Title: Chlamydomonas reinhardtii CHLRE_16g685550v5 (Cysteine synthase)

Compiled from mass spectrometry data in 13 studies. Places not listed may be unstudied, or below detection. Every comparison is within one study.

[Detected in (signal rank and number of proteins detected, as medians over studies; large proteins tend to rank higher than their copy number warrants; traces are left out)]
cultured cells — rank 360 of 2600 (12 studies, middle half 240 to 440)

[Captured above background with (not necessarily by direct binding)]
anti-HA pull-downs of plastid ribosomes (uL5c-HA) from Chlamydomonas reinhardtii CC-1690 cells vs anti-HA pull-downs from Chlamydomonas reinhardtii CC-1690 cells without HA-tagged protein | uL5c-HA pull-down vs untagged control, both at 25 °C | 17× (n=3)
anti-HA pull-downs of plastid ribosomes (uL5c-HA) from Chlamydomonas reinhardtii CC-1690 cells vs anti-HA pull-downs from Chlamydomonas reinhardtii CC-1690 cells without HA-tagged protein | uL5c-HA pull-down vs untagged control, both after 15 min at 40 °C | 14× (n=3)
anti-HA pull-downs of plastid ribosomes (uL5c-HA) from Chlamydomonas reinhardtii CC-1690 cells vs anti-HA pull-downs from Chlamydomonas reinhardtii CC-1690 cells without HA-tagged protein | uL5c-HA pull-down vs untagged control, both after 180 min at 40 °C | 16× (n=3)